# SLC25A27 (Mitochondrial uncoupling protein 4) in Homo sapiens [O95847]

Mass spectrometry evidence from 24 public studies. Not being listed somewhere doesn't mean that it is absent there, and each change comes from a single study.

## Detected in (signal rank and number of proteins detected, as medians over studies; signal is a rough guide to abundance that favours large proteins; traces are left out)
- iPSC-derived dopaminergic neurons  rank 930 of 8800 (1 study)
- temporal cortex  rank 1000 of 4800 (2 studies)
- perirhinal cortex  rank 1800 of 4900 (1 study)
- brain  rank 1700 of 4300 (2 studies, 1500 to 1900)
- prefrontal cortex  rank 2500 of 8500 (1 study)
- white matter  rank 2300 of 6900 (1 study)
- cerebellum  rank 1800 of 2900 (1 study)
- hippocampal graft (Homo sapiens with Mus musculus)  rank 2900 of 7600 (1 study)
- frontal cortex  rank 2100 of 3700 (2 studies, 1700 to 2500)
- occipital cortex  rank 2200 of 3800 (1 study)
- entorhinal cortex  rank 2400 of 4800 (1 study)
- Purkinje cells  rank 2100 of 3400 (1 study)
- substantia nigra  rank 2600 of 5000 (2 studies, 2500 to 2800)
- CA1 region of hippocampus  rank 2800 of 5300 (1 study)
- cerebral cortex  rank 2900 of 5600 (3 studies, 1300 to 3200)
- hippocampus  rank 2800 of 5000 (2 studies, 2300 to 3300)
- dentate gyrus  rank 2800 of 4900 (1 study)
- temporal lobe  rank 2500 of 3800 (1 study)

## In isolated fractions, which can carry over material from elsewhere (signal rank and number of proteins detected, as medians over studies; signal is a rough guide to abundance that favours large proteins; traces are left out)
- angular gyrus, Sarkosyl-soluble fraction  rank 530 of 4000 (1 study)
- cerebral cortex, synaptoneurosomes  rank 1200 of 5400 (1 study)

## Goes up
- ancestral SARS-CoV-2 (3 days) vs not infected, in human Calu-3 lung adenocarcinoma cells: 1.5x (n=3)
- cortical organoids (IDMA medium) vs undifferentiated iPSCs, in 10-week cortical organoids differentiated from human induced pluripotent stem cells vs human induced pluripotent stem cells (UCLiOO017-A-1 line): quantified only in IDMA organoid (n=3)
- cortical organoids (BrainPhys medium) vs undifferentiated iPSCs, in 10-week cortical organoids differentiated from human induced pluripotent stem cells vs human induced pluripotent stem cells (UCLiOO017-A-1 line): quantified only in BrainPhys organoid (n=3)

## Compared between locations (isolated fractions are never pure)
- density fraction 7 (mitochondria-enriched EVs) vs fraction 4 (endo-lysosomal-enriched EVs), in extracellular vesicles isolated by density gradient from postmortem brain tissue of individuals with Alzheimer's disease: 5.9x higher (n=8)